# HSK – Homoserine kinase, Arabidopsis thaliana

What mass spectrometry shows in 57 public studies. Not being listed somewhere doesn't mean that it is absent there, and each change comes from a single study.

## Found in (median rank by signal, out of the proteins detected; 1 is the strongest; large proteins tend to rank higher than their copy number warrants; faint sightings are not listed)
- cell suspension culture | #1200 of 4800 (1 study)
- root | #1400 of 5700 (6 studies, 870 to 3000)
- seedling | #1200 of 4200 (18 studies, middle half 960 to 1600)
- seed | #1300 of 4600 (2 studies, 940 to 1800)
- leaf | #1000 of 2600 (14 studies, middle half 800 to 1200)
- shoot | #1300 of 4100 (6 studies, 400 to 3300)
- rosette | #1400 of 3800 (3 studies, 1300 to 1900)
- cultured cells | #1400 of 3500 (3 studies, 560 to 2500)
- whole plant | #1600 of 4600 (5 studies, 1100 to 3400)
- leaf epidermis (Arabidopsis thaliana with Fusarium graminearum) | #1700 of 3600 (1 study)
- leaf epidermis | #1700 of 3700 (1 study)
- dry seed | #1600 of 2800 (1 study)

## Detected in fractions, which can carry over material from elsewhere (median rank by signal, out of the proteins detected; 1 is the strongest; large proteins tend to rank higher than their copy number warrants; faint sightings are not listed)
- cell suspension culture, soluble fraction | #990 of 6000 (1 study)
- seed, polysomes | #1500 of 6400 (1 study)
- seed, monosomes | #1900 of 6300 (1 study)

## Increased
- Cvi-0 vs Col-0, imbibed seeds, monosomal fraction [seeds of Arabidopsis thaliana accession Cvi-0 vs seeds of Arabidopsis thaliana accession Col-0]: 1.8-fold (n=3)
- 48 h white light vs 0 h (etiolated) [whole seedlings of Arabidopsis thaliana Col-0 grown 3 days in the dark]: 1.7-fold (n=3)
- 72 h white light vs 0 h (etiolated) [whole seedlings of Arabidopsis thaliana Col-0 grown 3 days in the dark]: 2.2-fold (n=3)
- 96 h white light vs 0 h (etiolated) [whole seedlings of Arabidopsis thaliana Col-0 grown 3 days in the dark]: 2.2-fold (n=3)

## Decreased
- ctu2 mutant vs wild type [roots of 15-day-old Arabidopsis thaliana seedlings]: 1.6-fold (n=6)
- lincomycin vs untreated, in Col-0 [6-day-old Arabidopsis thaliana Col-0 seedlings]: 1.7-fold (n=3)
- var1-1 mutant vs wild type, under cold stress at 12 °C [whole Arabidopsis thaliana plants]: 2-fold (n=3)

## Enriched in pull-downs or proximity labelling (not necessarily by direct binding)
- TurboID-ROP6 pull-down vs TurboID-YFP alone, both mock-treated [streptavidin pull-downs from 7-day-old Arabidopsis thaliana seedlings expressing TurboID-Venus-ROP6 vs streptavidin pull-downs from 7-day-old Arabidopsis thaliana seedlings expressing TurboID-YFP]: quantified only in ROP6 mock (n=3)